## Mus musculus F3, Tissue factor

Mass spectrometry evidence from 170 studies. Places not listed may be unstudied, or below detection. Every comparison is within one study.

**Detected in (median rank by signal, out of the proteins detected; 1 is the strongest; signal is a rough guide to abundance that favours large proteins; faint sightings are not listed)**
small cell lung cancer cells  rank 720 of 5700 (1 study)
podocytes  rank 830 of 7400 (1 study)
superior mesenteric artery  rank 540 of 2400 (1 study)
cortex  rank 920 of 6700 (1 study)
GT1-7 cells  rank 770 of 3700 (1 study)
lymph node fibroblastic reticular cells  rank 740 of 2800 (1 study)
pancreatic cancer cells  rank 1500 of 7100 (1 study)
paw skin  rank 1600 of 6900 (2 studies, 1200 to 1900)
pericytes  rank 1300 of 5000 (1 study)
cerebral microvessels  rank 920 of 2300 (1 study)
pulmonary artery smooth muscle cells  rank 910 of 2200 (1 study)
skin fibroblasts  rank 1400 of 5400 (1 study)
trachea  rank 730 of 1300 (1 study)
gonadal white adipose tissue  rank 700 of 1000 (1 study)
cortical astrocytes  rank 1800 of 6500 (1 study)
mIMCD3 cells  rank 1700 of 5400 (1 study)
aorta  rank 1500 of 4000 (4 studies, 530 to 2200)
dorsal root ganglion  rank 2200 of 7900 (3 studies, 2100 to 4500)
primary hepatocytes  rank 1700 of 4900 (2 studies, 980 to 2500)
cerebellum  rank 2000 of 6500 (4 studies, 1800 to 3900)
embryonic fibroblasts  rank 2100 of 6400 (15 studies, middle half 1400 to 2700)
cultured microglia  rank 2200 of 7000 (1 study)
tenocytes  rank 2100 of 6200 (1 study)
fibroblasts  rank 2500 of 7900 (1 study)
saliva  rank 1500 of 2700 (1 study)
3T3-L1 adipocytes  rank 1600 of 3000 (1 study)
lung fibroblasts  rank 2600 of 7100 (1 study)
thoracic aorta  rank 2800 of 7900 (1 study)
hypothalamus  rank 2600 of 6700 (4 studies, 2100 to 3400)
nucleus accumbens  rank 2300 of 5400 (1 study)
brown adipose tissue  rank 2400 of 5300 (6 studies, 2100 to 3900)
brain  rank 2600 of 6000 (23 studies, middle half 2100 to 3400)
gonadal adipose tissue  rank 2700 of 6400 (1 study)
striatum  rank 3000 of 7800 (3 studies, 2600 to 5200)
cortico-hippocampal neurons  rank 2200 of 3800 (1 study)
prefrontal cortex  rank 2900 of 6200 (3 studies, 2600 to 3000)
astrocytes  rank 3000 of 6800 (2 studies, 1400 to 4600)
subcutaneous adipose tissue  rank 3400 of 8700 (1 study)
sciatic nerve  rank 3100 of 7000 (3 studies, 2500 to 4600)
large intestine  rank 3300 of 7300 (1 study)
corpus callosum  rank 2800 of 5100 (2 studies, 2600 to 3000)
circle of Willis  rank 2500 of 4000 (1 study)
thalamus  rank 3700 of 8800 (1 study)
forebrain  rank 3500 of 7600 (1 study)
pancreatic cancer organoids  rank 2900 of 5100 (1 study)
calvarial osteoblasts  rank 2800 of 4800 (1 study)
hippocampus  rank 3000 of 5300 (21 studies, middle half 2100 to 3300)
visceral adipose tissue  rank 3900 of 8700 (1 study)
colon epithelial cells  rank 3300 of 6200 (2 studies, 2400 to 4300)
CD8+ T cells  rank 3700 of 7700 (1 study)
cerebral cortex  rank 3500 of 6600 (7 studies, 1400 to 4800)
lung  rank 3600 of 7000 (9 studies, middle half 3000 to 4100)
adipose tissue  rank 3500 of 6500 (1 study)
kidney glomerulus  rank 4200 of 8800 (1 study)
cardiomyocytes  rank 3400 of 5500 (1 study)
stomach  rank 4000 of 7700 (3 studies, 3200 to 4200)
subcutaneous white adipose tissue  rank 3600 of 6100 (3 studies, 2500 to 3700)
ML-1 cells  rank 3900 of 7000 (1 study)
hepatocytes  rank 4000 of 7100 (2 studies, 3800 to 4200)
gonadal white adipocytes  rank 4200 of 7600 (1 study)
glomeruli  rank 4900 of 9700 (1 study)
NIH-3T3 cells  rank 3700 of 5700 (3 studies, 2800 to 4600)
MIN6 cells  rank 4500 of 8300 (1 study)
intestine  rank 4400 of 7800 (2 studies, 4100 to 4700)
jejunum  rank 4700 of 7600 (2 studies, 2800 to 6700)
C2C12 cells  rank 4700 of 7200 (1 study)
colon  rank 5300 of 8200 (2 studies, 5100 to 5600)
retina  rank 5200 of 7700 (1 study)
kidney  rank 7100 of 11000 (1 study)

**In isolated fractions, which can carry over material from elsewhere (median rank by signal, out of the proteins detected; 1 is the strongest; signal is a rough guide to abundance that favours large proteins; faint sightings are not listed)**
pancreatic cancer cells, cell surface  rank 63 of 590 (1 study)
B16-F10 cells, extracellular vesicles  rank 230 of 1400 (2 studies, 220 to 230)
B16-F1R2 cells, extracellular vesicles  rank 290 of 1500 (1 study)
GT1-7 cells, light organelle pellet  rank 470 of 3500 (1 study)
GT1-7 cells, mitochondria  rank 640 of 3400 (1 study)
E0771 LM2 cells, plasma membrane  rank 770 of 3300 (1 study)
hepatic stellate cells, membranes  rank 910 of 3900 (1 study)
inferior colliculus, synaptosome-enriched P2 fraction  rank 1300 of 4700 (1 study)
brain microvessels, microvascular fragments  rank 2000 of 9100 (1 study)
striatum, synaptosomes  rank 2300 of 7800 (1 study)

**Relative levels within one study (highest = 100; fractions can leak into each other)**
brain 100, kidney 13, liver 10
cultured microglia 100, microglia 1
brain 100, kidney 16, liver 13
brain 100, subcutaneous white adipose tissue 60, gonadal adipose tissue 53, lung 49, down to small intestine 40
fractions of 4T1 cells: motile vesicles 100, small extracellular vesicles 90, 2800 g pellet 43, large extracellular vesicles 40, down to blebbisomes 24

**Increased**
high-fat diet vs regular chow diet, 3 months, in aorta of Ldlr-deficient mice: 2-fold (n=4)
4 weeks vs 1 week of age, in brain of C57BL/6J mice: 4.9-fold (n=9)
high-fat diet vs normal chow diet, in interscapular brown adipose tissue of mice: 1.3-fold (n=4)
Psme3 siRNA vs control luciferase siRNA, in mouse C2C12 myoblast cells: 1.6-fold (n=2)
C. rodentium-attached vs non-attached cells, CRM12 infection at 6 dpi, in EpCAM+ colonic epithelial cells sorted from distal colon of C57BL/6 mice: 1.7-fold (n=3)
CYLD-deficient vs wild-type, day 3 of reprogramming, in mouse embryonic fibroblasts and early iPSC colonies during reprogramming with Yamanaka factors: 4.2-fold (n=3)
CYLD-deficient vs wild-type, day 4 of reprogramming, in mouse embryonic fibroblasts and early iPSC colonies during reprogramming with Yamanaka factors: 1.6-fold (n=3)
Rbm20-R636Q homozygous (DCM) vs wild type, both given PBS, in hearts of mice: 1.6-fold (n=4)
6-AN/Cys@ZIF-8 (24 h) vs untreated, in mouse Hepa1-6 hepatoma cells: 1.8-fold (n=4)
Kras G12D induction (doxycycline 24 h) vs uninduced, in RNA-crosslinked protein interface fraction (OOPS) of mouse iKras pancreatic ductal adenocarcinoma cells: 2.9-fold (n=6)
anti-THSD7A IgG vs control IgG, in wild-type mice, in isolated glomeruli of mice: 1.8-fold (n=7)
day 21 vs day 7 of osteogenic differentiation, in matrix vesicles isolated from extracellular matrix of MC3T3-E1 mouse osteoblast cultures: 1.6-fold (n=3)
24 h 2D culture of primary hepatocytes vs whole liver, in primary hepatocytes isolated from liver of adult male C57BL/6NTac mice and 2D-cultured vs liver of adult male C57BL/6NTac mice: quantified only in Cultured 24 h (n=8)
14-week-old vs 4-week-old females, in sciatic nerve of C57BL/6J mice: 2.1-fold (n=3)
glutamatergic neuron-specific Fbxo7 knockout vs wild type, in synaptic membrane fraction from striatum of mice: 1.8-fold (n=3)

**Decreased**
Lactobacillus reuteri lysate vs untreated, day 2 of differentiation, in 3T3-L1 adipocytes differentiated in culture: 2.1-fold (n=4)
Lactobacillus reuteri lysate vs untreated, day 8 of differentiation, in 3T3-L1 adipocytes differentiated in culture: 2.5-fold (n=4)
angiotensin II infusion vs saline, in aorta segments of adult male Ldlr-/- mice: 1.8-fold (n=48)
Mtch2 siRNA knockdown vs control siRNA, in mitochondria isolated from immortalized mouse brown adipocytes differentiated in culture: 6.2-fold (n=4)
day 3 vs day 0 of reprogramming, wild-type, in mouse embryonic fibroblasts and early iPSC colonies during reprogramming with Yamanaka factors: 18-fold (n=3)
day 3 vs day 0 of reprogramming, CYLD-deficient, in mouse embryonic fibroblasts and early iPSC colonies during reprogramming with Yamanaka factors: 6.3-fold (n=3)
wild-type Citrobacter rodentium infection vs uninfected, in intestinal epithelial cells isolated from the colon of mice: 1.5-fold (n=2)
differentiated enterocyte-like state (Wnt inhibition with IWP-2) vs crypt-like state (Wnt stimulation with CHIR99021), in mini-gut organoids grown from mouse Lgr5+ intestinal stem cells in Matrigel: quantified only in crypt-like (n=3)
differentiated (Wnt inhibition, IWP-2) vs crypt-like (Wnt stimulation, CHIR99021), in mini-gut organoids grown in Matrigel from mouse Lgr5+ intestinal stem cells: quantified only in Crypt-like (n=3)
Foxn1 overexpression vs GFP control, both in normoxia, in cultured mouse keratinocytes co-cultured with dermal fibroblasts: 2.5-fold
Foxn1 overexpression vs GFP control, both in hypoxia, in cultured mouse keratinocytes co-cultured with dermal fibroblasts: 2.1-fold
450 mOsm/l medium vs 350 mOsm/l control, both at 37 °C, in quiescent primary lung fibroblasts from mice, grown to confluence in culture: 2-fold (n=2)
32 °C vs 37 °C, both in 350 mOsm/l medium, in quiescent primary lung fibroblasts from mice, grown to confluence in culture: 1.3-fold (n=2)
Ndufs4 knockout vs non-targeting control, in allograft tumors of mouse melanoma cells grown in C57BL/6 mice: 2.4-fold (n=4)
Erk1 R84H vs wild-type Erk1, day 3, in NIH3T3 mouse fibroblast stable clones expressing human Erk1: 2.8-fold (n=3)
smooth muscle-specific LRP1 knockout vs wild type, in superior mesenteric artery of 14-week-old mice: 2-fold (n=4)

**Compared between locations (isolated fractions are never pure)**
MoVes vs large EVs, in extracellular vesicles from mouse 4T1 breast cancer cells: 2.1-fold higher (n=3)
isolated brain endothelial cells vs full brain tissue, in Mus musculus: 2.7-fold lower (n=4)
kidney vs brain, in Mus musculus: 7.5-fold lower (n=2)
kidney vs brain, in Mus musculus: 6.5-fold lower (n=2)
liver vs brain, in Mus musculus: 10-fold lower (n=2)
liver vs brain, in Mus musculus: 8-fold lower (n=2)
exosomes vs parental cell lysate, in Mus musculus T-cell blasts: quantified only in CD4 exosomes (n=3)